# Mus musculus Pir, Pirin [Q9D711]

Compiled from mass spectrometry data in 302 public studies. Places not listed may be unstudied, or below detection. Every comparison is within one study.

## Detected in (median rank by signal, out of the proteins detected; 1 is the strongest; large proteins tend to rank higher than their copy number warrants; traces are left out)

- saliva | no. 550 of 2700 (1 study)
- type II pneumocytes | no. 700 of 1600 (1 study)
- pluripotent stem cells | no. 1500 of 7000 (1 study)
- trachea | no. 660 of 1300 (1 study)
- primary hepatocytes | no. 1300 of 4900 (2 studies, 1000 to 1700)
- sciatic nerve | no. 1600 of 6400 (5 studies, 1300 to 2900)
- forebrain | no. 1800 of 7600 (1 study)
- paw skin | no. 1700 of 6900 (2 studies)
- C2C12 cells | no. 1600 of 6100 (2 studies, 1300 to 1900)
- brain endothelial cells | no. 1400 of 4300 (5 studies, 1100 to 2000)
- gastruloids | no. 1500 of 5000 (1 study)
- cortex | no. 1800 of 6700 (1 study)
- NSC-34 cells | no. 1800 of 6300 (1 study)
- lung | no. 1800 of 5800 (17 studies, middle half 1500 to 2100)
- reticulocytes | no. 1100 of 2000 (1 study)
- reprogrammed hepatocytes | no. 1500 of 3800 (1 study)
- C2C12 myoblasts | no. 990 of 1700 (1 study)
- Neuro-2a cells | no. 1700 of 5200 (4 studies, 1100 to 3600)
- peripheral nerve | no. 1300 of 2900 (1 study)
- liver | no. 1800 of 5100 (71 studies, middle half 1600 to 2200)
- gonadal adipose tissue | no. 2000 of 6400 (1 study)
- alveolar type 2 cells | no. 1600 of 3700 (1 study)
- iKras PDAC cells | no. 1900 of 5100 (1 study)
- stomach | no. 2400 of 7700 (3 studies, 2300 to 4500)
- cerebrospinal fluid | no. 1500 of 2800 (1 study)
- KPK cells | no. 1700 of 3700 (1 study)
- dorsal root ganglion | no. 2600 of 8800 (2 studies, 2600 to 2700)
- pancreatic cancer cells | no. 2400 of 7100 (1 study)
- large intestine | no. 2400 of 7300 (1 study)
- nucleus pulposus | no. 1900 of 4300 (1 study)
- circle of Willis | no. 1900 of 4000 (1 study)
- cardiac endothelial cells | no. 1400 of 2100 (1 study)
- blood plasma | no. 1500 of 2400 (1 study)
- astrocytes | no. 2500 of 6200 (1 study)
- visceral adipose tissue | no. 2500 of 6300 (2 studies, 1800 to 3200)
- MH22a cells | no. 2500 of 6300 (1 study)
- epididymal white adipose tissue | no. 2400 of 5500 (4 studies, 1000 to 3000)
- NIH-3T3 cells | no. 2300 of 5300 (6 studies, 1700 to 4000)
- embryonic stem cells | no. 2300 of 5000 (24 studies, middle half 1700 to 3100)
- subcutaneous adipose tissue | no. 2600 of 6200 (2 studies, 2200 to 2900)
- colon | no. 3000 of 8200 (4 studies, 1300 to 5200)
- retinal progenitor cells | no. 2300 of 4700 (1 study)
- ovary | no. 2800 of 6900 (2 studies, 2500 to 3100)
- muscle | no. 2000 of 3500 (2 studies, 1800 to 2200)
- quadriceps muscle | no. 2200 of 4200 (2 studies, 1200 to 3300)
- aorta | no. 2300 of 4200 (2 studies, 1300 to 3300)
- lung fibroblasts | no. 3000 of 7100 (1 study)
- MEF cells | no. 2600 of 5100 (1 study)
- skeletal muscle | no. 2200 of 3700 (6 studies, 570 to 4400)
- subcutaneous white adipose tissue | no. 2800 of 6100 (3 studies, 2100 to 3100)
- Hepa 1-6 cells | no. 2900 of 6100 (2 studies, 1300 to 4400)
- soleus muscle | no. 2500 of 4800 (3 studies, 2400 to 2900)
- embryonic fibroblasts | no. 2900 of 6200 (6 studies, 170 to 4700)
- left atrium | no. 2700 of 5300 (2 studies)
- intestinal crypts | no. 2400 of 4100 (1 study)
- cortical astrocytes | no. 3000 of 6500 (1 study)
- LLC cells | no. 2800 of 5500 (1 study)
- thoracic aorta | no. 3300 of 7900 (1 study)
- primary myoblasts | no. 2900 of 6000 (1 study)
- preosteoclasts | no. 2800 of 5600 (1 study)
- glomeruli | no. 3700 of 9700 (1 study)
- heart | no. 2600 of 4800 (10 studies, middle half 2100 to 3200)
- mesangial cells | no. 2300 of 3500 (1 study)
- bEnd.3 cells | no. 2800 of 5300 (2 studies, 2500 to 3100)
- cecum | no. 2500 of 4200 (1 study)
- jejunum | no. 3500 of 7600 (2 studies, 3100 to 3800)
- right atrium | no. 2900 of 5500 (2 studies, 2800 to 3100)
- hepatocytes | no. 3000 of 5800 (4 studies, 1300 to 5200)
- brown adipose tissue | no. 2900 of 5300 (6 studies, 2600 to 3500)
- adipose tissue | no. 3200 of 6500 (1 study)
- macrophages | no. 3000 of 5500 (2 studies, 2400 to 3600)
- nucleus accumbens | no. 3000 of 5400 (1 study)
- hippocampus | no. 3200 of 6000 (13 studies, middle half 3000 to 3900)
- pericytes | no. 3000 of 5000 (1 study)
- bone marrow-derived macrophages | no. 3400 of 6300 (5 studies, 2400 to 4200)
- spermatogonia | no. 3400 of 5900 (2 studies, 3100 to 3600)
- brain | no. 3500 of 6300 (20 studies, middle half 2700 to 4100)
- retina | no. 3900 of 7700 (1 study)
- heart left ventricle | no. 3200 of 5100 (1 study)
- spleen | no. 3900 of 7800 (6 studies, 2100 to 5400)
- MIN6 cells | no. 3300 of 5600 (2 studies, 1800 to 4800)
- neural stem cells | no. 3400 of 6000 (2 studies, 960 to 5900)
- left ventricle | no. 3100 of 4900 (3 studies, 2900 to 3500)
- intestine | no. 4000 of 8000 (1 study)
- hepatoma cells | no. 4200 of 8600 (1 study)
- prefrontal cortex | no. 3400 of 5600 (2 studies, 2700 to 4100)
- small intestine | no. 3600 of 6000 (2 studies, 2500 to 4600)
- E0771 cells | no. 3600 of 6000 (1 study)
- right ventricle | no. 3300 of 5000 (2 studies, 3200 to 3400)
- CGR8 cells | no. 3600 of 6000 (1 study)
- muscle stem cells | no. 3600 of 5900 (2 studies, 2400 to 4800)
- lung adenocarcinoma cells | no. 3600 of 5500 (1 study)
- kidney glomerulus | no. 4500 of 8800 (1 study)
- cerebral cortex | no. 4000 of 6800 (5 studies, 2200 to 5900)
- neuroblastoma tumor | no. 4500 of 8200 (2 studies, 2600 to 6300)
- ML-1 cells | no. 4100 of 7000 (1 study)
- striatum | no. 4200 of 7200 (4 studies, 3300 to 4600)
- tenocytes | no. 4000 of 6200 (1 study)
- embryo | no. 3900 of 5700 (1 study)
- bone marrow | no. 4500 of 7600 (2 studies, 3300 to 5700)
- cerebellum | no. 4300 of 6800 (2 studies, 4000 to 4500)
- thalamus | no. 4900 of 8800 (1 study)
- kidney | no. 4400 of 6800 (5 studies, 2500 to 5700)
- fibroblasts | no. 5000 of 7900 (1 study)
- hypothalamus | no. 4700 of 7100 (3 studies, 3900 to 4900)
- testis | no. 5300 of 8600 (3 studies, 4900 to 7100)
- somites | no. 5100 of 7800 (1 study)
- intestinal epithelial cells | no. 5000 of 7300 (1 study)
- pancreatic islets | no. 5500 of 8500 (2 studies, 5400 to 5700)
- posterior presomitic mesoderm | no. 5400 of 7800 (1 study)
- IMG microglial cells | no. 5500 of 8100 (1 study)

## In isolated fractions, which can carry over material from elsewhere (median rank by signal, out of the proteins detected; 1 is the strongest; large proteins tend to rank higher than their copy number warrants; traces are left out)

- bone marrow, membranes | no. 790 of 8900 (1 study)
- mesothelial cells, cytosol | no. 590 of 4200 (1 study)
- embryonic stem cells, nucleus | no. 1000 of 4200 (1 study)
- liver, post-nuclear supernatant | no. 1000 of 3800 (1 study)
- brain microvessels, microvascular fragments | no. 1600 of 9100 (1 study)
- C2C12 cells, cytoplasm | no. 1800 of 6900 (1 study)
- liver, cytoplasm | no. 1800 of 6600 (1 study)

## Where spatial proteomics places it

- cytoplasm | liver

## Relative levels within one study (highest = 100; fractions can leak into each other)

- liver 100, brain 42, kidney 26
- skeletal muscle 100, lung 97, heart 89, liver 88, down to kidney 22
- sciatic nerve 100, paw skin 83, dorsal root ganglion 47, dorsal spinal cord 38
- fractions of neural stem cells: cytosol 100, whole 37, nucleus 27

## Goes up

- secreted proteins in concentrated culture supernatant of mouse 9091 pancreatic cancer cells; trametinib plus nintedanib (3 days) vs untreated: 3.4x (n=3)
- secreted proteins in concentrated culture supernatant of mouse 9091 pancreatic cancer cells; trametinib plus nintedanib (7 days) vs untreated: 3.3x (n=3)
- brown adipose tissue of adult male C57BL/6J mice; diet-induced obesity (high-fat diet) vs normal chow control: 3x (n=6)
- mouse CD8 T cells activated and expanded in culture for 8 days; Dot1l knockout vs wild type: quantified only in Dot1l KO (n=4)
- mouse embryonic stem cells (E14TG2a) differentiated towards epiblast-like cells; 48 h of epiblast-like cell induction vs untreated: 1.6x (n=4)
- mouse embryonic stem cells (E14TG2a) differentiated towards epiblast-like cells; 72 h of epiblast-like cell induction vs untreated: 1.8x (n=4)
- female 1.8 XX mouse embryonic stem cells; Klhl13 and Dusp9 heterozygous deletion vs XX wild type: 1.5x (n=6)
- epiblast-like cells differentiated for 48 h from mouse J1 embryonic stem cells vs naive mouse J1 embryonic stem cells cultured in 2i/LIF; epiblast-like cells (48 h differentiation) vs naive embryonic stem cells, both wild type: 1.9x (n=3)
- mouse embryonic stem cell-derived gastruloids; 48 h vs 0 h: 1.8x (n=3)
- mouse embryonic stem cell-derived gastruloids; 72 h vs 0 h: 1.7x (n=3)
- mouse embryonic stem cell-derived gastruloids; 96 h vs 0 h: 1.5x (n=3)
- heart tissue of mice; heterozygous Chchd10 mutant knock-in vs wild type: 3.8x (n=4)
- immortalized adult-derived mouse microglial (IMG) cells; Kdm5b knockout pool vs wild type: 2.5x (n=3)
- immortalized adult-derived mouse microglial (IMG) cells; Kdm5b knockout pool vs wild type, both untreated: 2.5x (n=3)
- immortalized adult-derived mouse microglial (IMG) cells; Kdm5b knockout pool vs wild type, both with 50 mM ethanol for 24 h: 3x (n=3)
- immortalized adult-derived mouse microglial (IMG) cells; Kdm5b knockout pool vs wild type, both with interleukin-4 for 24 h: 2.2x (n=3)
- immortalized adult-derived mouse microglial (IMG) cells; Kdm5b knockout pool vs wild type, both with LPS for 24 h: 2.2x (n=3)
- liver of mice fed a choline-deficient, L-amino acid-defined, high-fat diet; CGI-58 ASO vs control ASO, both on CDAHFD: 1.6x (n=6)
- cytoplasmic fraction of livers from 3-month-old C57BL/6 mice; hepatocyte-specific Atg7 knockout vs control: 3.1x
- cytoplasmic fraction of livers from 3-month-old C57BL/6 mice; hepatocyte Atg7 knockout with p62 S351A vs control: 2.3x
- liver of mice; long-acting glucagon analogue vs vehicle, chow diet: 1.5x (n=4)
- mouse macrophages in culture; Neisseria OMVs (50 µg/mL, 24 h) vs PBS: 1.5x (n=3)
- primary hepatocytes isolated from liver of adult male C57BL/6NTac mice and 2D-cultured vs liver of adult male C57BL/6NTac mice; 24 h 2D culture of primary hepatocytes vs whole liver: 1.8x (n=8)
- right ventricle of male C57BL/6J mice; old (20 months) vs young (3 months): 2.2x (n=5)
- tears of adult female mice; Pax6+/- mutant vs Pax6+/+ control, basal tears: 1.7x (n=5)

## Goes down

- C2C12 mouse myoblast cells; Zbed6 knockout vs wild type: 1.8x
- mouse embryonic fibroblasts and early iPSC colonies during reprogramming with Yamanaka factors; CYLD-deficient vs wild-type, day 3 of reprogramming: 2.6x (n=3)
- mouse embryonic fibroblasts and early iPSC colonies during reprogramming with Yamanaka factors; CYLD-deficient vs wild-type, day 4 of reprogramming: 2.9x (n=3)
- mouse E14Tg2a embryonic stem cells; serum/LIF steady state vs 2iL ground state: 3.5x (n=3)
- mouse E14Tg2a embryonic stem cells; 2iL to serum/LIF for 1 day vs 2iL: 3.4x (n=3)
- mouse E14Tg2a embryonic stem cells; 2iL to serum/LIF for 3 days vs 2iL: 1.7x (n=3)
- mouse E14Tg2a embryonic stem cells; 2iL to serum/LIF for 7 days vs 2iL: 2.1x (n=3)
- mouse embryonic stem cell-derived gastruloids; 120 h vs 0 h: 1.6x (n=3)
- intestinal epithelial cells isolated from the colon of mice; wild-type Citrobacter rodentium infection vs uninfected: 1.4x (n=2)
- kidney of C57BL/6J mice; 4 weeks vs 1 week of age: quantified only in 1 week (n=10)
- liver of C57BL/6N-background mice; Apc/Smad4 intestinal cancer cachexia vs wild-type littermates, males: 1.4x (n=2)
- liver of adult male C57BL/6J mice; high-fat diet vs normal chow diet: 2.4x (n=2)
- liver of Ldlr-deficient mice; high-fat diet vs regular chow diet, 3 months: 3.1x (n=6)
- cytoplasmic fraction of livers from 3-month-old C57BL/6 mice; p62 T352A knock-in vs p62 wild type, both with hepatocyte Atg7 knockout: 2.3x
- liver of adult male CD2F1 mice; C26 tumour-bearing cachexia vs PBS control, both vehicle-treated: 1.5x (n=4)
- mouse embryonic fibroblast (MEF) cells; osmotic stress (sucrose 450 mosm/L, 24 h) vs control medium, both mock transfected: 1.7x (n=5)
- mouse NIH/3T3 fibroblasts; cycloheximide vs control: 2.9x (n=4)
- proximal colon of mice; treated vs untreated: 1.6x (n=8)
- spleen of C57BL/6J mice; 4 weeks vs 1 week of age: 2.3x (n=10)
- spleen of C57BL/6J mice; 8 weeks vs 4 weeks of age: 1.8x (n=10)

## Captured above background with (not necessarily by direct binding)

- streptavidin pull-downs of TurboID-biotinylated proteins from hippocampus-cortex of adult C57BL/6J mice expressing TurboID in neurons after 5 days of biotin in drinking water; BIN1 isoform 1-TurboID vs cytosolic TurboID proximity labeling: 4.1x (n=9)

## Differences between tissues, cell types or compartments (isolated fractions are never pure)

- Mus musculus; isolated brain endothelial cells vs full brain tissue: 6.7x higher (n=4)
- Mus musculus; cerebellum vs frontal cortex: 1.7x lower (n=8)
- Mus musculus; cTECs vs mTECs: 1.4x higher (n=3)
- FACS-sorted cells from mouse embryonic stem cell-derived gastruloids; BFP-positive vs reporter-negative cells: 1.8x higher (n=3)
- Mus musculus; kidney vs brain: 1.6x lower (n=2)
- Mus musculus nuclear extract; kidney vs liver, ZT10: quantified only in Liver ZT10 (n=3)
- Mus musculus; liver vs brain: 2.4x higher (n=2)
- Mus musculus nuclear extract; lung vs liver, ZT7: 1.8x higher (n=3)
- Mus musculus; mesangial cells vs endothelial cells: 2.5x higher (n=5)
- mouse neural stem cells; nucleus vs cytosol: 3.8x lower (n=4)
- Mus musculus; pDC vs cDC2: 55x higher (n=4)